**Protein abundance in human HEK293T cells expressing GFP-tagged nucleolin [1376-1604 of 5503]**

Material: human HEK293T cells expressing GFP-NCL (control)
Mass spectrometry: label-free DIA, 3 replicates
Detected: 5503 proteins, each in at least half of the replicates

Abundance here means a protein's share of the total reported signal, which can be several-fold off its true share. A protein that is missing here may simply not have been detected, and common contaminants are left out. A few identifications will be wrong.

1376. PDS5A (Sister chromatid cohesion protein PDS5 homolog A): 0.012%
1377. IGF2BP3 (Insulin-like growth factor 2 mRNA-binding protein 3): 0.012%
1378. MSI2 (RNA-binding protein Musashi homolog 2): 0.012%
1379. BCAT1 (Branched-chain-amino-acid aminotransferase, cytosolic): 0.012%
1380. FDFT1 (Squalene synthase): 0.012%
1381. EIF2B4 (Translation initiation factor eIF2B subunit delta): 0.012%
1382. CPNE1 (Copine-1): 0.012%
1383. NUP107 (Nuclear pore complex protein Nup107): 0.012%
1384. TM9SF3 (Transmembrane 9 superfamily member 3): 0.012%
1385. BAZ1A (Bromodomain adjacent to zinc finger domain protein 1A): 0.012%
1386. STX18 (Syntaxin-18): 0.012%
1387. ZC3H11A (Zinc finger CCCH domain-containing protein 11A): 0.012%
1388. CTBP1 (C-terminal-binding protein 1): 0.012%
1389. ACBD3 (Golgi resident protein GCP60): 0.012%
1390. ARPC3 (Actin-related protein 2/3 complex subunit 3): 0.012%
1391. EBP (3-beta-hydroxysteroid-Delta(8),Delta(7)-isomerase): 0.012%
1392. SART3 (Spliceosome associated factor 3, U4/U6 recycling protein): 0.012%
1393. BCAS2 (Pre-mRNA-splicing factor SPF27): 0.012%
1394. SDF2L1 (Stromal cell-derived factor 2-like protein 1): 0.012%
1395. PLK1 (Serine/threonine-protein kinase PLK1): 0.012%
1396. ACAA1 (3-ketoacyl-CoA thiolase, peroxisomal): 0.012%
1397. PPP6C (Serine/threonine-protein phosphatase 6 catalytic subunit): 0.012%
1398. DBR1 (Lariat debranching enzyme): 0.012%
1399. U2SURP (U2 snRNP-associated SURP motif-containing protein): 0.012%
1400. NHP2 (H/ACA ribonucleoprotein complex subunit 2): 0.012%
1401. SMARCB1 (SWI/SNF-related matrix-associated actin-dependent regulator of chromatin subfamily B member 1): 0.012%
1402. KIF11 (Kinesin-like protein KIF11): 0.012%
1403. MRPS11 (Small ribosomal subunit protein uS11m): 0.012%
1404. RNF2 (E3 ubiquitin-protein ligase RING2): 0.012%
1405. VPS18 (Vacuolar protein sorting-associated protein 18 homolog): 0.012%
1406. RAE1 (mRNA export factor RAE1): 0.012%
1407. ABCF3 (ATP-binding cassette sub-family F member 3): 0.012%
1408. AP3M1 (AP-3 complex subunit mu-1): 0.012%
1409. NVL (Nuclear valosin-containing protein-like): 0.012%
1410. VPS29 (Vacuolar protein sorting-associated protein 29): 0.012%
1411. EXOSC6 (Exosome complex component MTR3): 0.012%
1412. DYNLRB2/DYNLRB1 (Dynein light chain roadblock-type 2): 0.012%
1413. SNX2 (Sorting nexin-2): 0.012%
1414. ATP6V0A1 (V-type proton ATPase 116 kDa subunit a 1): 0.012%
1415. RTRAF (RNA transcription, translation and transport factor protein): 0.012%
1416. CSNK2A2 (Casein kinase II subunit alpha'): 0.012%
1417. LMAN1 (Protein ERGIC-53): 0.012%
1418. NIF3L1 (NIF3-like protein 1): 0.012%
1419. PSAP (Prosaposin): 0.012%
1420. PPIL4 (Peptidyl-prolyl cis-trans isomerase-like 4): 0.012%
1421. ADK (Adenosine kinase): 0.012%
1422. PAIP1 (Polyadenylate-binding protein-interacting protein 1): 0.012%
1423. PSMB2 (Proteasome subunit beta type-2): 0.011%
1424. PSMD6 (26S proteasome non-ATPase regulatory subunit 6): 0.011%
1425. SUPT6H (Transcription elongation factor SPT6): 0.011%
1426. PALS2 (Protein PALS2): 0.011%
1427. ABCB7 (Iron-sulfur clusters transporter ABCB7, mitochondrial): 0.011%
1428. YWHAG (14-3-3 protein gamma): 0.011%
1429. MACROH2A2 (Core histone macro-H2A.2): 0.011%
1430. GIPC1 (PDZ domain-containing protein GIPC1): 0.011%
1431. MRPS2 (Small ribosomal subunit protein uS2m): 0.011%
1432. NAA30 (N-alpha-acetyltransferase 30): 0.011%
1433. SCAF8 (SR-related and CTD-associated factor 8): 0.011%
1434. PRKCI (Protein kinase C iota type): 0.011%
1435. SMNDC1 (Survival of motor neuron-related-splicing factor 30): 0.011%
1436. LMAN2 (Vesicular integral-membrane protein VIP36): 0.011%
1437. NOC2L (Nucleolar complex protein 2 homolog): 0.011%
1438. DPP3 (Dipeptidyl peptidase 3): 0.011%
1439. LEMD3 (Inner nuclear membrane protein Man1): 0.011%
1440. KHDRBS3 (KH domain-containing, RNA-binding, signal transduction-associated protein 3): 0.011%
1441. MPG (DNA-3-methyladenine glycosylase): 0.011%
1442. GSS (Glutathione synthetase): 0.011%
1443. CDK4 (Cyclin-dependent kinase 4): 0.011%
1444. EXOSC8 (Exosome complex component RRP43): 0.011%
1445. GGCT (Gamma-glutamylcyclotransferase): 0.011%
1446. H1-0 (Histone H1.0): 0.011%
1447. RPRD1B (Regulation of nuclear pre-mRNA domain-containing protein 1B): 0.011%
1448. STAT1 (Signal transducer and activator of transcription 1-alpha/beta): 0.011%
1449. AKAP8L (A-kinase anchor protein 8-like): 0.011%
1450. PDCD6 (Programmed cell death protein 6): 0.011%
1451. LRRC40 (Leucine-rich repeat-containing protein 40): 0.011%
1452. DDX19B (ATP-dependent RNA helicase DDX19B): 0.011%
1453. ZNF706 (Zinc finger protein 706): 0.011%
1454. TWF2 (Twinfilin-2): 0.011%
1455. THOC2 (THO complex subunit 2): 0.011%
1456. TOMM70 (Mitochondrial import receptor subunit TOM70): 0.011%
1457. GEMIN4 (Gem-associated protein 4): 0.011%
1458. PRAF2 (PRA1 family protein 2): 0.011%
1459. PKMYT1 (Membrane-associated tyrosine- and threonine-specific cdc2-inhibitory kinase): 0.011%
1460. DDX49 (Probable ATP-dependent RNA helicase DDX49): 0.011%
1461. NUP85 (Nuclear pore complex protein Nup85): 0.011%
1462. STAU1 (Double-stranded RNA-binding protein Staufen homolog 1): 0.011%
1463. CADM1 (Cell adhesion molecule 1): 0.011%
1464. CTR9 (RNA polymerase-associated protein CTR9 homolog): 0.011%
1465. RNF20 (E3 ubiquitin-protein ligase BRE1A): 0.011%
1466. EPB41 (Protein 4.1): 0.011%
1467. GPHN (Gephyrin): 0.011%
1468. CLPX (ATP-dependent clpX-like chaperone, mitochondrial): 0.011%
1469. SEC24A (Protein transport protein Sec24A): 0.011%
1470. STRBP (Spermatid perinuclear RNA-binding protein): 0.011%
1471. SEPHS1 (Selenide, water dikinase 1): 0.011%
1472. TEX10 (Testis-expressed protein 10): 0.011%
1473. RRAS2 (Ras-related protein R-Ras2): 0.011%
1474. ACOT1 (Acyl-coenzyme A thioesterase 1): 0.011%
1475. MRPS26 (Small ribosomal subunit protein mS26): 0.011%
1476. RIF1 (Telomere-associated protein RIF1): 0.011%
1477. TIMM8B (Mitochondrial import inner membrane translocase subunit Tim8 B): 0.011%
1478. RCN1 (Reticulocalbin-1): 0.011%
1479. COPS8 (COP9 signalosome complex subunit 8): 0.011%
1480. MRPL19 (Large ribosomal subunit protein bL19m): 0.011%
1481. TSEN34 (tRNA-splicing endonuclease subunit Sen34): 0.011%
1482. PAAF1 (Proteasomal ATPase-associated factor 1): 0.011%
1483. COPS6 (COP9 signalosome complex subunit 6): 0.011%
1484. XPO5 (Exportin-5): 0.011%
1485. MVB12A (Multivesicular body subunit 12A): 0.011%
1486. RAD21 (Double-strand-break repair protein rad21 homolog): 0.011%
1487. POP7 (Ribonuclease P protein subunit p20): 0.011%
1488. NUP214 (Nuclear pore complex protein Nup214): 0.011%
1489. CBFB (Core-binding factor subunit beta): 0.011%
1490. SLC4A1AP (Kanadaptin): 0.011%
1491. PPP1CA (Serine/threonine-protein phosphatase PP1-alpha catalytic subunit): 0.011%
1492. KPNA3 (Importin subunit alpha-4): 0.011%
1493. IGF2R (Cation-independent mannose-6-phosphate receptor): 0.011%
1494. METAP1 (Methionine aminopeptidase 1): 0.011%
1495. POLR2B (DNA-directed RNA polymerase II subunit RPB2): 0.011%
1496. PAFAH1B3 (Platelet-activating factor acetylhydrolase IB subunit alpha1): 0.011%
1497. UBE2D3/UBE2D2 (Ubiquitin-conjugating enzyme E2 D3): 0.011%
1498. PRMT3 (Protein arginine N-methyltransferase 3): 0.011%
1499. DPM1 (Dolichol-phosphate mannosyltransferase subunit 1): 0.011%
1500. RFC3 (Replication factor C subunit 3): 0.011%
1501. KIF2C (Kinesin-like protein KIF2C): 0.011%
1502. SNAP23 (Synaptosomal-associated protein 23): 0.011%
1503. CTNNBL1 (Beta-catenin-like protein 1): 0.011%
1504. RAC1 (Ras-related C3 botulinum toxin substrate 1): 0.011%
1505. UROD (Uroporphyrinogen decarboxylase): 0.011%
1506. GLMN (Glomulin): 0.011%
1507. PNO1 (RNA-binding protein PNO1): 0.011%
1508. OSBPL8 (Oxysterol-binding protein-related protein 8): 0.011%
1509. SBDS (Ribosome maturation protein SBDS): 0.011%
1510. PTGES2 (Prostaglandin E synthase 2): 0.011%
1511. CPSF4 (Cleavage and polyadenylation specificity factor subunit 4): 0.011%
1512. SRPK1 (SRSF protein kinase 1): 0.011%
1513. MMS19 (MMS19 nucleotide excision repair protein homolog): 0.011%
1514. CDC5L (Cell division cycle 5-like protein): 0.011%
1515. PYGB (Glycogen phosphorylase, brain form): 0.011%
1516. KPNA6 (Importin subunit alpha-7): 0.011%
1517. POLR2A (DNA-directed RNA polymerase II subunit RPB1): 0.011%
1518. RBM5 (RNA-binding protein 5): 0.011%
1519. CARM1 (Histone-arginine methyltransferase CARM1): 0.011%
1520. SCAMP3 (Secretory carrier-associated membrane protein 3): 0.011%
1521. PMPCA (Mitochondrial-processing peptidase subunit alpha): 0.011%
1522. MDC1 (Mediator of DNA damage checkpoint protein 1): 0.011%
1523. FMR1 (Fragile X messenger ribonucleoprotein 1): 0.011%
1524. GNS (N-acetylglucosamine-6-sulfatase): 0.01%
1525. SUMO1 (Small ubiquitin-related modifier 1): 0.01%
1526. NDUFA2 (NADH dehydrogenase [ubiquinone] 1 alpha subcomplex subunit 2): 0.01%
1527. EXOSC10 (Exosome complex component 10): 0.01%
1528. PTGR3 (Prostaglandin reductase 3): 0.01%
1529. MAGOH (Protein mago nashi homolog): 0.01%
1530. NOP16 (Nucleolar protein 16): 0.01%
1531. MRPL47 (Large ribosomal subunit protein uL29m): 0.01%
1532. STRN (Striatin): 0.01%
1533. SUCLG1 (Succinate--CoA ligase [ADP/GDP-forming] subunit alpha, mitochondrial): 0.01%
1534. MRPL40 (Large ribosomal subunit protein mL40): 0.01%
1535. CORO1C (Coronin-1C): 0.01%
1536. NDUFB10 (NADH dehydrogenase [ubiquinone] 1 beta subcomplex subunit 10): 0.01%
1537. IFT25 (Intraflagellar transport protein 25 homolog): 0.01%
1538. CRABP2 (Cellular retinoic acid-binding protein 2): 0.01%
1539. CD276 (CD276 antigen): 0.01%
1540. OSBP (Oxysterol-binding protein 1): 0.01%
1541. DPH1 (2-(3-amino-3-carboxypropyl)histidine synthase subunit 1): 0.01%
1542. SDAD1 (Protein SDA1 homolog): 0.01%
1543. MGST3 (Glutathione S-transferase 3, mitochondrial): 0.01%
1544. PPIL1 (Peptidyl-prolyl cis-trans isomerase-like 1): 0.01%
1545. HDAC1 (Histone deacetylase 1): 0.01%
1546. LRWD1 (Leucine-rich repeat and WD repeat-containing protein 1): 0.01%
1547. NUDT1 (Oxidized purine nucleoside triphosphate hydrolase): 0.01%
1548. RRP15 (RRP15-like protein): 0.01%
1549. TRRAP (Transformation/transcription domain-associated protein): 0.01%
1550. GSK3A (Glycogen synthase kinase-3 alpha): 0.01%
1551. LSM12 (Protein LSM12): 0.01%
1552. LUC7L (Putative RNA-binding protein Luc7-like 1): 0.01%
1553. CSRP2 (Cysteine and glycine-rich protein 2): 0.01%
1554. CBX5 (Chromobox protein homolog 5): 0.01%
1555. ARG2 (Arginase-2, mitochondrial): 0.01%
1556. DKC1 (H/ACA ribonucleoprotein complex subunit DKC1): 0.01%
1557. PDK1 ([Pyruvate dehydrogenase (acetyl-transferring)] kinase isozyme 1, mitochondrial): 0.01%
1558. MRPL2 (Large ribosomal subunit protein uL2m): 0.01%
1559. TRMT1L (tRNA (guanine(27)-N(2))-dimethyltransferase): 0.01%
1560. SLC25A1 (Tricarboxylate transport protein, mitochondrial): 0.01%
1561. SAFB2 (Scaffold attachment factor B2): 0.01%
1562. ATP6V0D1 (V-type proton ATPase subunit d 1): 0.01%
1563. GNL1 (Guanine nucleotide-binding protein-like 1): 0.01%
1564. ALDH5A1 (Succinate-semialdehyde dehydrogenase, mitochondrial): 0.01%
1565. NIT2 (Omega-amidase NIT2): 0.01%
1566. NFKB2 (Nuclear factor NF-kappa-B p100 subunit): 0.01%
1567. MPI (Mannose-6-phosphate isomerase): 0.01%
1568. DHX16 (Pre-mRNA-splicing factor ATP-dependent RNA helicase DHX16): 0.01%
1569. SNX27 (Sorting nexin-27): 0.01%
1570. MRPL50 (Large ribosomal subunit protein mL50): 0.01%
1571. PRPF6 (Pre-mRNA-processing factor 6): 0.01%
1572. PSIP1 (PC4 and SFRS1-interacting protein): 0.01%
1573. PSME2 (Proteasome activator complex subunit 2): 0.01%
1574. SART1 (U4/U6.U5 tri-snRNP-associated protein 1): 0.01%
1575. RBM28 (RNA-binding protein 28): 0.01%
1576. RBM42 (RNA-binding protein 42): 0.01%
1577. MID1 (E3 ubiquitin-protein ligase Midline-1): 0.01%
1578. NOL9 (Polynucleotide 5'-hydroxyl-kinase NOL9): 0.01%
1579. RBM25 (RNA-binding protein 25): 0.01%
1580. RHEB (GTP-binding protein Rheb): 0.01%
1581. CEP170 (Centrosomal protein of 170 kDa): 0.01%
1582. STIM1 (Stromal interaction molecule 1): 0.01%
1583. NUP160 (Nuclear pore complex protein Nup160): 0.01%
1584. IRF2BP1 (Interferon regulatory factor 2-binding protein 1): 0.01%
1585. SEPTIN9 (Septin-9): 0.01%
1586. RPL35 (Large ribosomal subunit protein uL29): 0.01%
1587. LGALSL (Galectin-related protein): 0.01%
1588. ZW10 (Centromere/kinetochore protein zw10 homolog): 0.01%
1589. MCMBP (Mini-chromosome maintenance complex-binding protein): 0.01%
1590. EDC3 (Enhancer of mRNA-decapping protein 3): 0.01%
1591. PURA (Transcriptional activator protein Pur-alpha): 0.01%
1592. YLPM1 (YLP motif-containing protein 1): 0.01%
1593. RPP30 (Ribonuclease P protein subunit p30): 0.01%
1594. LSM14A (Protein LSM14 homolog A): 0.01%
1595. GNG12 (Guanine nucleotide-binding protein G(I)/G(S)/G(O) subunit gamma-12): 0.01%
1596. PDLIM5 (PDZ and LIM domain protein 5): 0.01%
1597. BRD2 (Bromodomain-containing protein 2): 0.01%
1598. POLE4 (DNA polymerase epsilon subunit 4): 0.01%
1599. DFFA (DNA fragmentation factor subunit alpha): 0.01%
1600. DNAJC11 (DnaJ homolog subfamily C member 11): 0.01%
1601. CHMP5 (Charged multivesicular body protein 5): 0.01%
1602. SLC37A4 (Glucose-6-phosphate exchanger SLC37A4): 0.01%
1603. GPATCH4 (G patch domain-containing protein 4): 0.0099%
1604. RAB13 (Ras-related protein Rab-13): 0.0099%